# Cytochrome c oxidase subunit 4 (COX4), Drosophila melanogaster

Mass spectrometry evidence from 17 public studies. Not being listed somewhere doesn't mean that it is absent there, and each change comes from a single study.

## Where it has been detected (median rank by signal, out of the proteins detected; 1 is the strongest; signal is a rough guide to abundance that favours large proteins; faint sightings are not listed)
* whole body [#45 of 4300 (2 studies, 34 to 56)]
* prepupa [#140 of 6900 (1 study)]
* flight muscle [#92 of 2200 (1 study)]
* head [#150 of 5300 (3 studies, 72 to 150)]
* larva [#160 of 5100 (2 studies, 84 to 230)]
* midgut [#320 of 1400 (3 studies, 88 to 790)]
* testis [#770 of 5700 (1 study)]

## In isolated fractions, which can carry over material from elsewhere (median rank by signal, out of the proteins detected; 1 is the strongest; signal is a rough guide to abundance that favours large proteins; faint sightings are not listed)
* embryo, nucleus [#150 of 3600 (1 study)]
* Kc167 cells, nucleus [#160 of 3600 (1 study)]
* brain, mitochondria [#120 of 2000 (1 study)]
* L2-4 cells, final pellet [#210 of 3300 (1 study)]
* L2-4 cells, membranes [#320 of 3900 (1 study)]
* L2-4 cells, soluble nuclear extract [#660 of 3800 (1 study)]

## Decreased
* POLγ exonuclease-deficient mtDNA mutator vs tamas wild-type control, in fat body of third instar Drosophila melanogaster larvae: 1.8× (n=4)
* P. entomophila infection (6 h) vs uninfected, in dissected guts of adult male Drosophila melanogaster: 1.6× (n=5)
* P. entomophila infection (16 h) vs uninfected, in dissected guts of adult male Drosophila melanogaster: 1.6× (n=5)
* P. entomophila infection (16 h) vs uninfected, in dissected guts of adult female Drosophila melanogaster: 1.9× (n=5)
* salm knockdown vs wild type, in indirect flight muscles of adult Drosophila melanogaster: 4.3× (n=2)
* POLγ exonuclease-deficient mtDNA mutator vs tamas wild-type control, in whole third instar Drosophila melanogaster larvae: 1.9× (n=4)

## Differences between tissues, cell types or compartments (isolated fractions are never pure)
* jump muscle vs flight muscle, in Drosophila melanogaster: 14× lower (n=2)